== Gallus gallus P01005 (Ovomucoid) ==

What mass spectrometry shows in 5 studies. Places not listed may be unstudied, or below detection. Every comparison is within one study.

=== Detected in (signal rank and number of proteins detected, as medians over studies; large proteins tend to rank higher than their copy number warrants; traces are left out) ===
• eggshell  no. 15 of 95 (1 study)
• egg yolk  no. 65 of 110 (1 study)

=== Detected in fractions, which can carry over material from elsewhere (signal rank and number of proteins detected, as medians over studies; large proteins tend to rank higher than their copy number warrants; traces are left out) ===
• wastewater, soluble fraction (Homo sapiens with Sus scrofa with Gallus gallus with Bos taurus with Rattus norvegicus with Mus musculus)  no. 57 of 620 (1 study)
• egg yolk, extracellular vesicles  no. 94 of 490 (1 study)

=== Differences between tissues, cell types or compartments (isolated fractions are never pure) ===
• Gallus gallus embryo cells; migrasomes (collagen) vs cell body: 4.6-fold higher (n=3)